**Tc00.1047053511627.110 – Heat shock protein DnaJ, putative in Trypanosoma cruzi [Q4D832]**

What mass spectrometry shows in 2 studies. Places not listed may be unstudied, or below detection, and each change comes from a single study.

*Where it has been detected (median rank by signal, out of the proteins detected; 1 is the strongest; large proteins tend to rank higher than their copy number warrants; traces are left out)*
- epimastigotes: no. 99 of 7500 (1 study)
- amastigotes: no. 85 of 4700 (1 study)
- trypomastigotes: no. 140 of 3400 (1 study)
- cultured cells: no. 190 of 1900 (1 study)
- cultured cells: no. 210 of 1900 (1 study)